# cis-Vaccenic acid

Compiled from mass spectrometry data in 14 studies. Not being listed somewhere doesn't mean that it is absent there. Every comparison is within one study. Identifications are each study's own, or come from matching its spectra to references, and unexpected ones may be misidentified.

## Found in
• blood serum (Homo sapiens) [2 studies]
• blood plasma (Homo sapiens) [2 studies]
• lung (Mus musculus) [2 studies]
• blood serum (Mus musculus) [2 studies]
• blood (Homo sapiens) [1 study]
• liver (Homo sapiens) [1 study]
• feces (Homo sapiens with microbial community) [1 study]
• red blood cells (Homo sapiens) [1 study]
• brain (Mus musculus) [1 study]
• hindbrain (Mus musculus) [1 study]
• NIH-3T3 cells (Mus musculus) [1 study]
• kidney cortex (Mus musculus) [1 study]

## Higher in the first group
• lungs of 10-week-old female db/db mice vs lungs of 10-week-old female WT C57BL/6J mice | db/db vs WT, both exposed to room air | 1.7× (n=8)